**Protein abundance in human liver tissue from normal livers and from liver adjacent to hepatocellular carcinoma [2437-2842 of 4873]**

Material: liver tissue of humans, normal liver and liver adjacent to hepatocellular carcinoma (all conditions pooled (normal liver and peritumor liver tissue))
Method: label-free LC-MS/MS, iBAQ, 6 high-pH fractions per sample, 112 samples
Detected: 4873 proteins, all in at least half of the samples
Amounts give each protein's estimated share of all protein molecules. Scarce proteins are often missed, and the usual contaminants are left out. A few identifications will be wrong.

| Symbol | Name | Abundance (ppm) |
| --- | --- | --- |
| ABCF1 | ATP-binding cassette sub-family F member 1 | 14 |
| RNPS1 | RNA-binding protein with serine-rich domain 1 | 14 |
| RAB4A | Ras-related protein Rab-4A | 14 |
| SARS2 | Serine--tRNA ligase, mitochondrial | 14 |
| DYNC1LI2 | Cytoplasmic dynein 1 light intermediate chain 2 | 14 |
| STX7 | Syntaxin-7 | 14 |
| TOR1A | Torsin-1A | 14 |
| GCN1 | Stalled ribosome sensor GCN1 | 14 |
| CHPT1 | Cholinephosphotransferase 1 | 14 |
| RCN2 | Reticulocalbin-2 | 14 |
| SNRPA1 | U2 small nuclear ribonucleoprotein A' | 14 |
| MYG1 | MYG1 exonuclease | 13 |
| DAG1 | Dystroglycan 1 | 13 |
| RPS15 | Small ribosomal subunit protein uS19 | 13 |
| CCS | Copper chaperone for superoxide dismutase | 13 |
| TRIM23 | E3 ubiquitin-protein ligase TRIM23 | 13 |
| NUCKS1 | Nuclear ubiquitous casein and cyclin-dependent kinase substrate 1 | 13 |
| MME | Neprilysin | 13 |
| USP7 | Ubiquitin carboxyl-terminal hydrolase 7 | 13 |
| HABP2 | Factor VII-activating protease | 13 |
| RAB17 | Ras-related protein Rab-17 | 13 |
| F12 | Coagulation factor XII | 13 |
| STAT6 | Signal transducer and activator of transcription 6 | 13 |
| ALG8 | Dolichyl pyrophosphate Glc1Man9GlcNAc2 alpha-1,3-glucosyltransferase | 13 |
| TIMM9 | Mitochondrial import inner membrane translocase subunit Tim9 | 13 |
| RECQL | ATP-dependent DNA helicase Q1 | 13 |
| PDCD5 | Programmed cell death protein 5 | 13 |
| SERPINA4 | Kallistatin | 13 |
| KGD4 | Alpha-ketoglutarate dehydrogenase component 4 | 13 |
| CAPG | Macrophage-capping protein | 13 |
| MLKL | Mixed lineage kinase domain-like protein | 13 |
| ARRB1 | Beta-arrestin-1 | 13 |
| SDCBP | Syntenin-1 | 13 |
| RAB6C | Ras-related protein Rab-6C | 13 |
| XPO7 | Exportin-7 | 13 |
| ALYREF | THO complex subunit 4 | 13 |
| PLSCR1 | Phospholipid scramblase 1 | 13 |
| WDR77 | Methylosome protein WDR77 | 13 |
| PAFAH2 | Platelet-activating factor acetylhydrolase 2, cytoplasmic | 13 |
| DCAF11 | DDB1- and CUL4-associated factor 11 | 13 |
| TARS2 | Threonine--tRNA ligase, mitochondrial | 13 |
| PEX5 | Peroxisomal targeting signal 1 receptor | 13 |
| YKT6 | Synaptobrevin homolog YKT6 | 13 |
| LIMS2 | LIM and senescent cell antigen-like-containing domain protein 2 | 13 |
| SERPINA6 | Corticosteroid-binding globulin | 13 |
| GFM1 | Elongation factor G, mitochondrial | 13 |
| LSM2 | U6 snRNA-associated Sm-like protein LSm2 | 13 |
| DES | Desmin | 13 |
| CUL1 | Cullin-1 | 13 |
| TXN2 | Thioredoxin, mitochondrial | 13 |
| ADSS2 | Adenylosuccinate synthetase isozyme 2 | 13 |
| RABL3 | Rab-like protein 3 | 13 |
| NCKAP1 | Nck-associated protein 1 | 12 |
| ATP6V0C | V-type proton ATPase 16 kDa proteolipid subunit c | 12 |
| ATPAF1 | ATP synthase mitochondrial F1 complex assembly factor 1 | 12 |
| STXBP2 | Syntaxin-binding protein 2 | 12 |
| TMOD1 | Tropomodulin-1 | 12 |
| NUP155 | Nuclear pore complex protein Nup155 | 12 |
| PTGIS | Prostacyclin synthase | 12 |
| RABGGTB | Geranylgeranyl transferase type-2 subunit beta | 12 |
| PPP3CA | Protein phosphatase 3 catalytic subunit alpha | 12 |
| ALG1 | Chitobiosyldiphosphodolichol beta-mannosyltransferase | 12 |
| MYCBP | c-Myc-binding protein | 12 |
| TMX2 | Thioredoxin-related transmembrane protein 2 | 12 |
| IDE | Insulin-degrading enzyme | 12 |
| ALG11 | GDP-Man:Man(3)GlcNAc(2)-PP-Dol alpha-1,2-mannosyltransferase | 12 |
| CNRIP1 | CB1 cannabinoid receptor-interacting protein 1 | 12 |
| SEC23B | Protein transport protein Sec23B | 12 |
| LSP1 | Lymphocyte-specific protein 1 | 12 |
| CROT | Peroxisomal carnitine O-octanoyltransferase | 12 |
| IGKV4-1 | Immunoglobulin kappa variable 4-1 | 12 |
| UTRN | Utrophin | 12 |
| TMEM245 | Transmembrane protein 245 | 12 |
| DOLPP1 | Dolichyldiphosphatase 1 | 12 |
| MOB1B | MOB kinase activator 1B | 12 |
| PDE12 | 2',5'-phosphodiesterase 12 | 12 |
| DMAC2L | ATP synthase subunit s, mitochondrial | 12 |
| ATL2 | Atlastin-2 | 12 |
| C2 | Complement C2 | 12 |
| AIMP1 | Aminoacyl tRNA synthase complex-interacting multifunctional protein 1 | 12 |
| PDK4 | [Pyruvate dehydrogenase (acetyl-transferring)] kinase isozyme 4, mitochondrial | 12 |
| MAPK3 | Mitogen-activated protein kinase 3 | 12 |
| CTSL | Procathepsin L | 12 |
| SHTN1 | Shootin-1 | 12 |
| TNKS1BP1 | 182 kDa tankyrase-1-binding protein | 12 |
| MCU | Calcium uniporter protein, mitochondrial | 12 |
| CCDC22 | Coiled-coil domain-containing protein 22 | 12 |
| TIMM23/TIMM23B | Mitochondrial import inner membrane translocase subunit Tim23 | 12 |
| RFTN1 | Raftlin | 12 |
| ADPRS | ADP-ribosylhydrolase ARH3 | 12 |
| SPPL2A | Signal peptide peptidase-like 2A | 12 |
| CA5A | Carbonic anhydrase 5A, mitochondrial | 12 |
| YIF1A | Protein YIF1A | 12 |
| CD5L | CD5 antigen-like | 12 |
| SBDS | Ribosome maturation protein SBDS | 12 |
| SCYL1 | N-terminal kinase-like protein | 12 |
| ABCA8 | ABC-type organic anion transporter ABCA8 | 12 |
| ALDH18A1 | Delta-1-pyrroline-5-carboxylate synthase | 12 |
| VPS25 | Vacuolar protein-sorting-associated protein 25 | 12 |
| TNS1 | Tensin-1 | 12 |
| PLOD3 | Multifunctional procollagen lysine hydroxylase and glycosyltransferase LH3 | 12 |
| PTER | N-acetyltaurine hydrolase | 12 |
| FCN3 | Ficolin-3 | 12 |
| PVR | Poliovirus receptor | 12 |
| TMEM177 | Transmembrane protein 177 | 12 |
| ARMC1 | Armadillo repeat-containing protein 1 | 12 |
| EMC6 | ER membrane protein complex subunit 6 | 12 |
| C11orf68 | UPF0696 protein C11orf68 | 12 |
| APOC4 | Apolipoprotein C-IV | 12 |
| ANP32E | Acidic leucine-rich nuclear phosphoprotein 32 family member E | 12 |
| RANBP1 | Ran-specific GTPase-activating protein | 12 |
| MRPS27 | Small ribosomal subunit protein mS27 | 12 |
| D2HGDH | D-2-hydroxyglutarate dehydrogenase, mitochondrial | 12 |
| GPX2 | Glutathione peroxidase 2 | 12 |
| HCLS1 | Hematopoietic lineage cell-specific protein | 11 |
| MAPRE2 | Microtubule-associated protein RP/EB family member 2 | 11 |
| EIF2B1 | Translation initiation factor eIF2B subunit alpha | 11 |
| IMPA1 | Inositol monophosphatase 1 | 11 |
| KANK1 | KN motif and ankyrin repeat domain-containing protein 1 | 11 |
| AFM | Afamin | 11 |
| SDR39U1 | Epimerase family protein SDR39U1 | 11 |
| SQSTM1 | Sequestosome-1 | 11 |
| SLC39A11 | Zinc transporter ZIP11 | 11 |
| YES1 | Tyrosine-protein kinase Yes | 11 |
| IDH3G | Isocitrate dehydrogenase [NAD] subunit gamma, mitochondrial | 11 |
| CUL3 | Cullin-3 | 11 |
| NSUN7 | Putative methyltransferase NSUN7 | 11 |
| ARMCX3 | Armadillo repeat-containing X-linked protein 3 | 11 |
| RTCA | RNA 3'-terminal phosphate cyclase | 11 |
| EPS15 | Epidermal growth factor receptor substrate 15 | 11 |
| NLRX1 | NLR family member X1 | 11 |
| PRMT5 | Protein arginine N-methyltransferase 5 | 11 |
| SLTM | SAFB-like transcription modulator | 11 |
| C19orf12 | Protein C19orf12 | 11 |
| TMEM160 | Transmembrane protein 160 | 11 |
| LSM8 | U6 snRNA-associated Sm-like protein LSm8 | 11 |
| PXMP4 | Peroxisomal membrane protein 4 | 11 |
| SLC25A17 | Peroxisomal membrane protein PMP34 | 11 |
| DYNLT1 | Dynein light chain Tctex-type 1 | 11 |
| NFIA | Nuclear factor 1 A-type | 11 |
| F13A1 | Coagulation factor XIII A chain | 11 |
| DTX3L | E3 ubiquitin-protein ligase DTX3L | 11 |
| NRAS | GTPase NRas | 11 |
| DPP9 | Dipeptidyl peptidase 9 | 11 |
| TUBB6 | Tubulin beta-6 chain | 11 |
| NIPSNAP2 | Protein NipSnap homolog 2 | 11 |
| STING1 | Stimulator of interferon genes protein | 11 |
| GSTM4 | Glutathione S-transferase Mu 4 | 11 |
| AUP1 | Lipid droplet-regulating VLDL assembly factor AUP1 | 11 |
| CMC1 | COX assembly mitochondrial protein homolog | 11 |
| LMBRD1 | Lysosomal cobalamin transport escort protein LMBD1 | 11 |
| RETREG3 | Reticulophagy regulator 3 | 11 |
| NOL11 | Nucleolar protein 11 | 11 |
| CAVIN3 | Caveolae-associated protein 3 | 11 |
| COMMD3 | COMM domain-containing protein 3 | 11 |
| RTN4IP1 | NAD(P)H oxidoreductase RTN4IP1, mitochondrial | 11 |
| LSR | Lipolysis-stimulated lipoprotein receptor | 11 |
| SHROOM3 | Protein Shroom3 | 11 |
| RAB8B | Ras-related protein Rab-8B | 11 |
| CADM1 | Cell adhesion molecule 1 | 11 |
| ENTPD1 | Ectonucleoside triphosphate diphosphohydrolase 1 | 11 |
| CACNA2D1 | Voltage-dependent calcium channel subunit alpha-2/delta-1 | 11 |
| SERPINB9 | Serpin B9 | 11 |
| PCYT1A | Choline-phosphate cytidylyltransferase A | 11 |
| TIAL1 | Nucleolysin TIAR | 11 |
| CLPB | Mitochondrial disaggregase | 11 |
| BOK | Bcl-2-related ovarian killer protein | 11 |
| DNM1L | Dynamin-1-like protein | 11 |
| NAGLU | Alpha-N-acetylglucosaminidase | 11 |
| ERGIC2 | Endoplasmic reticulum-Golgi intermediate compartment protein 2 | 11 |
| SYAP1 | Synapse-associated protein 1 | 11 |
| RELA | Transcription factor p65 | 11 |
| EMC10 | ER membrane protein complex subunit 10 | 11 |
| GTF2I | General transcription factor II-I | 11 |
| BAG6 | Large proline-rich protein BAG6 | 11 |
| PLAA | Phospholipase A-2-activating protein | 11 |
| GOLGA7 | Golgin subfamily A member 7 | 11 |
| BID | BH3-interacting domain death agonist | 11 |
| SELENOI | Ethanolaminephosphotransferase 1 | 11 |
| C4BPB | C4b-binding protein beta chain | 11 |
| NAPG | Gamma-soluble NSF attachment protein | 11 |
| DPY19L1 | Protein C-mannosyl-transferase DPY19L1 | 11 |
| GBA3 | Cytosolic beta-glucosidase | 11 |
| ME1 | NADP-dependent malic enzyme | 11 |
| SIAE | Sialate O-acetylesterase | 11 |
| MYO1E | Unconventional myosin-Ie | 10 |
| GAS2 | Growth arrest-specific protein 2 | 10 |
| ABCB10 | ATP-binding cassette sub-family B member 10, mitochondrial | 10 |
| GGACT | Gamma-glutamylaminecyclotransferase | 10 |
| SRRT | Serrate RNA effector molecule homolog | 10 |
| DPY30 | Protein dpy-30 homolog | 10 |
| ACAD8 | Isobutyryl-CoA dehydrogenase, mitochondrial | 10 |
| THOP1 | Thimet oligopeptidase | 10 |
| RSL1D1 | Ribosomal L1 domain-containing protein 1 | 10 |
| VPS52 | Vacuolar protein sorting-associated protein 52 homolog | 10 |
| EIPR1 | EARP and GARP complex-interacting protein 1 | 10 |
| CARD19 | Caspase recruitment domain-containing protein 19 | 10 |
| SLC46A3 | Lysosomal proton-coupled steroid conjugate and bile acid symporter SLC46A3 | 10 |
| IGHV1-2 | Immunoglobulin heavy variable 1-2 | 10 |
| SMIM1 | Small integral membrane protein 1 | 10 |
| GOLGA2 | Golgin subfamily A member 2 | 10 |
| TFAM | Transcription factor A, mitochondrial | 10 |
| CREB1/ATF1 | Cyclic AMP-responsive element-binding protein 1 | 10 |
| HOOK1 | Protein Hook homolog 1 | 10 |
| NBAS | NBAS subunit of NRZ tethering complex | 10 |
| MAP2K3 | Dual specificity mitogen-activated protein kinase kinase 3 | 10 |
| ANO6 | Anoctamin-6 | 10 |
| SELENOF | Selenoprotein F | 10 |
| NGFR | Tumor necrosis factor receptor superfamily member 16 | 10 |
| WASHC5 | WASH complex subunit 5 | 10 |
| MAP4 | Microtubule-associated protein 4 | 10 |
| TRMT112 | Multifunctional methyltransferase subunit TRM112-like protein | 10 |
| PPP6R2 | Serine/threonine-protein phosphatase 6 regulatory subunit 2 | 10 |
| ETFRF1 | Electron transfer flavoprotein regulatory factor 1 | 10 |
| TAPT1 | Transmembrane anterior posterior transformation protein 1 homolog | 10 |
| ARHGEF10L | Rho guanine nucleotide exchange factor 10-like protein | 10 |
| GSK3B | Glycogen synthase kinase-3 beta | 10 |
| COMMD4 | COMM domain-containing protein 4 | 10 |
| STAT5B | Signal transducer and activator of transcription 5B | 10 |
| FUCA2 | Plasma alpha-L-fucosidase | 10 |
| HSPH1 | Heat shock protein 105 kDa | 10 |
| HNRNPAB | Heterogeneous nuclear ribonucleoprotein A/B | 10 |
| ESRRB | Steroid hormone receptor ERR2 | 10 |
| ARAF | Serine/threonine-protein kinase A-Raf | 10 |
| BAG2 | BAG family molecular chaperone regulator 2 | 10 |
| RPS6KA3 | Ribosomal protein S6 kinase alpha-3 | 10 |
| PDK2 | [Pyruvate dehydrogenase (acetyl-transferring)] kinase isozyme 2, mitochondrial | 10 |
| BPGM | Bisphosphoglycerate mutase | 10 |
| CD38 | ADP-ribosyl cyclase/cyclic ADP-ribose hydrolase 1 | 10 |
| NUBPL | Iron-sulfur cluster transfer protein NUBPL | 10 |
| VPS4B | Vacuolar protein sorting-associated protein 4B | 10 |
| CCAR2 | Cell cycle and apoptosis regulator protein 2 | 10 |
| MAPK14 | Mitogen-activated protein kinase 14 | 10 |
| COPS7A | COP9 signalosome complex subunit 7a | 10 |
| EXOSC7 | Exosome complex component RRP42 | 10 |
| CFHR2 | Complement factor H-related protein 2 | 9.9 |
| EPB41 | Protein 4.1 | 9.9 |
| CD276 | CD276 antigen | 9.9 |
| PPM1B | Protein phosphatase 1B | 9.9 |
| MBNL1 | Muscleblind-like protein 1 | 9.9 |
| LAMTOR2 | Ragulator complex protein LAMTOR2 | 9.9 |
| CRELD2 | Protein disulfide isomerase CRELD2 | 9.9 |
| PLS1 | Plastin-1 | 9.9 |
| ACOT8 | Acyl-coenzyme A thioesterase 8 | 9.9 |
| BRCC3 | Lys-63-specific deubiquitinase BRCC36 | 9.8 |
| UBA7 | Ubiquitin-like modifier-activating enzyme 7 | 9.8 |
| SF3B5 | Splicing factor 3B subunit 5 | 9.8 |
| SERPINB1 | Leukocyte elastase inhibitor | 9.8 |
| TIMM21 | Mitochondrial import inner membrane translocase subunit Tim21 | 9.8 |
| LDAH | Lipid droplet-associated hydrolase | 9.8 |
| TFRC | Transferrin receptor protein 1 | 9.8 |
| TGFB1I1 | Transforming growth factor beta-1-induced transcript 1 protein | 9.8 |
| NCSTN | Nicastrin | 9.7 |
| TMEM35B | Transmembrane protein 35B | 9.7 |
| MARCO | Macrophage receptor MARCO | 9.7 |
| VNN1 | Pantetheinase | 9.7 |
| EGFL7 | Epidermal growth factor-like protein 7 | 9.6 |
| PECAM1 | Platelet endothelial cell adhesion molecule | 9.5 |
| TBRG4 | FAST kinase domain-containing protein 4 | 9.5 |
| APPL1 | DCC-interacting protein 13-alpha | 9.5 |
| YARS2 | Tyrosine--tRNA ligase, mitochondrial | 9.5 |
| BTN3A3 | Butyrophilin subfamily 3 member A3 | 9.5 |
| HSBP1 | Heat shock factor-binding protein 1 | 9.5 |
| PPP2R5A | Serine/threonine-protein phosphatase 2A 56 kDa regulatory subunit alpha isoform | 9.5 |
| SPG21 | Maspardin | 9.5 |
| BZW2 | eIF5-mimic protein 1 | 9.5 |
| YIPF6 | Protein YIPF6 | 9.5 |
| ABCB6 | ATP-binding cassette sub-family B member 6 | 9.5 |
| SH3BGRL | Adapter SH3BGRL | 9.5 |
| HLA-DQB1 | HLA class II histocompatibility antigen, DQ beta 1 chain | 9.4 |
| CDK5 | Cyclin-dependent kinase 5 | 9.4 |
| AP3D1 | AP-3 complex subunit delta-1 | 9.4 |
| CRIP2 | Cysteine-rich protein 2 | 9.4 |
| ADSS1 | Adenylosuccinate synthetase isozyme 1 | 9.4 |
| IDNK | Probable gluconokinase | 9.4 |
| PDCD10 | Programmed cell death protein 10 | 9.4 |
| CSNK1A1/CSNK1A1L | Casein kinase I isoform alpha | 9.4 |
| EIF2B4 | Translation initiation factor eIF2B subunit delta | 9.4 |
| INPP1 | Inositol polyphosphate 1-phosphatase | 9.4 |
| PEX16 | Peroxisomal membrane protein PEX16 | 9.4 |
| CRYAB | Alpha-crystallin B chain | 9.3 |
| AIP | AH receptor-interacting protein | 9.3 |
| SNX17 | Sorting nexin-17 | 9.3 |
| NARS2 | Asparaginyl-tRNA synthetase | 9.3 |
| PDF | Peptide deformylase, mitochondrial | 9.3 |
| TRNT1 | CCA tRNA nucleotidyltransferase 1, mitochondrial | 9.3 |
| STAB1 | Stabilin-1 | 9.3 |
| LARS1 | Leucine--tRNA ligase, cytoplasmic | 9.3 |
| PTPN1 | Tyrosine-protein phosphatase non-receptor type 1 | 9.3 |
| P3H1 | Prolyl 3-hydroxylase 1 | 9.3 |
| NIF3L1 | NIF3-like protein 1 | 9.3 |
| CARM1 | Histone-arginine methyltransferase CARM1 | 9.3 |
| SNRNP40 | U5 small nuclear ribonucleoprotein 40 kDa protein | 9.2 |
| EARS2 | Nondiscriminating glutamyl-tRNA synthetase EARS2, mitochondrial | 9.2 |
| IDH3B | Isocitrate dehydrogenase [NAD] subunit beta, mitochondrial | 9.2 |
| PRODH | Proline dehydrogenase 1, mitochondrial | 9.2 |
| TCIRG1 | V-type proton ATPase 116 kDa subunit a 3 | 9.2 |
| EDF1 | Endothelial differentiation-related factor 1 | 9.2 |
| LRG1 | Leucine-rich alpha-2-glycoprotein | 9.2 |
| DYNC1LI1 | Cytoplasmic dynein 1 light intermediate chain 1 | 9.2 |
| LUC7L3 | Luc7-like protein 3 | 9.2 |
| MRPS2 | Small ribosomal subunit protein uS2m | 9.2 |
| FITM2 | Acyl-coenzyme A diphosphatase FITM2 | 9.2 |
| KLC4 | Kinesin light chain 4 | 9.2 |
| COMMD2 | COMM domain-containing protein 2 | 9.2 |
| TMX3 | Protein disulfide-isomerase TMX3 | 9.2 |
| DCTN3 | Dynactin subunit 3 | 9.1 |
| NDUFS6 | NADH dehydrogenase [ubiquinone] iron-sulfur protein 6, mitochondrial | 9.1 |
| PAFAH1B3 | Platelet-activating factor acetylhydrolase IB subunit alpha1 | 9.1 |
| SLC6A1 | Sodium- and chloride-dependent GABA transporter 1 | 9.1 |
| CUL4A | Cullin-4A | 9.1 |
| NAT2 | Arylamine N-acetyltransferase 2 | 9.1 |
| COMMD5 | COMM domain-containing protein 5 | 9.1 |
| ENTPD8 | Ectonucleoside triphosphate diphosphohydrolase 8 | 9 |
| MACROH2A2 | Core histone macro-H2A.2 | 9 |
| OAS1 | 2'-5'-oligoadenylate synthase 1 | 9 |
| TRIM21 | E3 ubiquitin-protein ligase TRIM21 | 9 |
| PYM1 | Partner of Y14 and mago | 9 |
| OAS3 | 2'-5'-oligoadenylate synthase 3 | 9 |
| FAM3C | Protein FAM3C | 9 |
| NUDCD2 | NudC domain-containing protein 2 | 9 |
| SQLE | Squalene monooxygenase | 9 |
| UGT1A7 | UDP-glucuronosyltransferase 1A7 | 9 |
| ABHD11 | sn-1-specific diacylglycerol lipase ABHD11 | 9 |
| RPL23 | Large ribosomal subunit protein uL14 | 9 |
| TBCB | Tubulin-folding cofactor B | 8.9 |
| RAI14 | Ankycorbin | 8.9 |
| SSRP1 | FACT complex subunit SSRP1 | 8.9 |
| RAB29 | Ras-related protein Rab-7L1 | 8.9 |
| CUL2 | Cullin-2 | 8.9 |
| ITGA9 | Integrin alpha-9 | 8.9 |
| AGRN | Agrin | 8.8 |
| SRP72 | Signal recognition particle subunit SRP72 | 8.8 |
| CELF1 | CUGBP Elav-like family member 1 | 8.8 |
| CHMP2A | Charged multivesicular body protein 2a | 8.8 |
| GOLPH3 | Golgi phosphoprotein 3 | 8.7 |
| PTPN11 | Tyrosine-protein phosphatase non-receptor type 11 | 8.7 |
| KYAT1 | Kynurenine--oxoglutarate transaminase 1 | 8.7 |
| NAA15 | N-alpha-acetyltransferase 15, NatA auxiliary subunit | 8.7 |
| PRKACG | cAMP-dependent protein kinase catalytic subunit gamma | 8.7 |
| CIAO2B | Cytosolic iron-sulfur assembly component 2B | 8.7 |
| GALK2 | N-acetylgalactosamine kinase | 8.7 |
| COA6 | Cytochrome c oxidase assembly factor 6 homolog | 8.7 |
| FUBP3 | Far upstream element-binding protein 3 | 8.7 |
| PFDN2 | Prefoldin subunit 2 | 8.6 |
| EIF4G2 | Eukaryotic translation initiation factor 4 gamma 2 | 8.6 |
| EIF2B5 | Translation initiation factor eIF2B subunit epsilon | 8.6 |
| MST1 | Hepatocyte growth factor-like protein | 8.6 |
| ABCD1 | ATP-binding cassette sub-family D member 1 | 8.6 |
| FHL2 | Four and a half LIM domains protein 2 | 8.6 |
| HNRNPDL | Heterogeneous nuclear ribonucleoprotein D-like | 8.6 |
| MAP2K1 | Dual specificity mitogen-activated protein kinase kinase 1 | 8.6 |
| NAE1 | NEDD8-activating enzyme E1 regulatory subunit | 8.5 |
| CLPX | ATP-dependent clpX-like chaperone, mitochondrial | 8.5 |
| CYP4V2 | Cytochrome P450 4V2 | 8.5 |
| RDH5 | Retinol dehydrogenase 5 | 8.5 |
| SNAP29 | Synaptosomal-associated protein 29 | 8.4 |
| SNTB2 | Beta-2-syntrophin | 8.4 |
| FYCO1 | FYVE and coiled-coil domain-containing protein 1 | 8.4 |
| NMI | N-myc-interactor | 8.4 |
| PFKM | ATP-dependent 6-phosphofructokinase, muscle type | 8.4 |
| EIF5B | Eukaryotic translation initiation factor 5B | 8.4 |
| PABPN1 | Polyadenylate-binding protein 2 | 8.4 |
| PRG2 | Bone marrow proteoglycan | 8.4 |
| VAV2 | Guanine nucleotide exchange factor VAV2 | 8.4 |
| ADRM1 | Proteasomal ubiquitin receptor ADRM1 | 8.4 |
| MAP1S | Microtubule-associated protein 1S | 8.4 |
| EMC4 | ER membrane protein complex subunit 4 | 8.4 |
| GPC6 | Glypican-6 | 8.4 |
| PARL | Presenilin-associated rhomboid-like protein, mitochondrial | 8.4 |
| ABHD12 | Lysophosphatidylserine lipase ABHD12 | 8.3 |
| RHBDD1 | Rhomboid-related protein 4 | 8.3 |
| ANO1 | Anoctamin-1 | 8.3 |
| ACMSD | 2-amino-3-carboxymuconate-6-semialdehyde decarboxylase | 8.3 |
| MRPS22 | Small ribosomal subunit protein mS22 | 8.3 |
| ACTL6A | Actin-like protein 6A | 8.3 |
| PDHX | Pyruvate dehydrogenase protein X component, mitochondrial | 8.2 |
| SARAF | Store-operated calcium entry-associated regulatory factor | 8.2 |
| DYNLRB1/DYNLRB2 | Dynein light chain roadblock-type 1 | 8.2 |
| SPTLC1 | Serine palmitoyltransferase 1 | 8.2 |
| ELMO1 | Engulfment and cell motility protein 1 | 8.2 |
| SCARF2 | Scavenger receptor class F member 2 | 8.2 |
| VASP | Vasodilator-stimulated phosphoprotein | 8.2 |
| PODN | Podocan | 8.2 |
| INF2 | Inverted formin-2 | 8.2 |
| UBA3 | NEDD8-activating enzyme E1 catalytic subunit | 8.2 |
| SEC16B | Protein transport protein Sec16B | 8.2 |
| EVA1A | Protein eva-1 homolog A | 8.1 |
| PLOD1 | Procollagen-lysine,2-oxoglutarate 5-dioxygenase 1 | 8.1 |
| PRPF31 | U4/U6 small nuclear ribonucleoprotein Prp31 | 8.1 |
| RRAGC | Ras-related GTP-binding protein C | 8.1 |
| TOMM6 | Mitochondrial import receptor subunit TOM6 homolog | 8.1 |
| ZFPL1 | Zinc finger protein-like 1 | 8.1 |
| PNPLA6 | Patatin-like phospholipase domain-containing protein 6 | 8.1 |
| ACACA | Acetyl-CoA carboxylase 1 | 8.1 |
| PTP4A2 | Protein tyrosine phosphatase type IVA 2 | 8.1 |
| ENO2 | Gamma-enolase | 8.1 |
| OMA1 | Metalloendopeptidase OMA1, mitochondrial | 8.1 |
| UBL5 | Ubiquitin-like protein 5 | 8 |
| TUBG1/TUBG2 | Tubulin gamma-1 chain | 8 |
| AKAP1 | A-kinase anchor protein 1, mitochondrial | 8 |
| DIO1 | Type I iodothyronine deiodinase | 8 |
| POLR2H | DNA-directed RNA polymerases I, II, and III subunit RPABC3 | 8 |
| NMRK1 | Nicotinamide riboside kinase 1 | 8 |
| SPNS1 | Protein spinster homolog 1 | 7.9 |
| CASP1 | Caspase-1 | 7.9 |